Title: EPB41L3 (Erythrocyte membrane protein band 4.1 like 3) in Sus scrofa

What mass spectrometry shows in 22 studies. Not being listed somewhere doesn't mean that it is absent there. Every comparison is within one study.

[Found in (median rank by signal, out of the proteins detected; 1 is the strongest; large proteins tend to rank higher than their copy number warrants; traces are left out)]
• caudate nucleus [#200 of 5100 (1 study)]
• cerebral cortex [#220 of 4600 (1 study)]
• glomerulus [#140 of 1400 (1 study)]
• kidney [#220 of 3300 (1 study)]
• right ventricle [#380 of 5000 (1 study)]
• left ventricle [#380 of 5000 (1 study)]
• pituitary gland [#570 of 6400 (1 study)]
• left atrium [#550 of 5200 (1 study)]
• right atrium [#680 of 5200 (1 study)]
• heart left ventricle [#650 of 2400 (2 studies, 420 to 880)]
• anterior pituitary cells [#1100 of 6400 (1 study)]
• heart [#720 of 2400 (1 study)]
• ileum [#860 of 3300 (1 study)]
• jejunum [#1100 of 3500 (1 study)]
• duodenum [#1300 of 3500 (1 study)]
• jejunum [#800 of 1300 (1 study)]
• endometrium [#1900 of 5100 (1 study)]
• stomach fundus [#1400 of 2400 (1 study)]
• granulosa cells [#1800 of 3700 (2 studies, 1400 to 2100)]
• pancreatic ductal organoids [#2700 of 8300 (1 study)]
• breast [#1500 of 2200 (1 study)]
• lung [#2600 of 6100 (1 study)]
• pancreas [#3000 of 6500 (2 studies, 2900 to 3000)]
• longissimus dorsi muscle [#2900 of 5100 (1 study)]

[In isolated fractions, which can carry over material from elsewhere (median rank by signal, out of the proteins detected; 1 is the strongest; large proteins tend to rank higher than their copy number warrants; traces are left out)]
• heart, extracellular matrix [#160 of 530 (1 study)]
• kidney, cytosol [#350 of 1600 (1 study)]

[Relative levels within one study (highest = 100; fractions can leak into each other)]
• jejunum 100, distal colon 47, proximal colon 40

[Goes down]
• longissimus dorsi muscle of large-body Lijiang pigs | 6 months vs 0 months old, large-body Lijiang pigs | 1.6-fold (n=3)

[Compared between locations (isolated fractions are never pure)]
• gastrointestinal mucus of adult pig | jejunum vs proximal colon | 2.5-fold higher (n=3)
• heart tissue biopsies of pigs | right atrium vs right ventricle | 2.1-fold lower (n=3)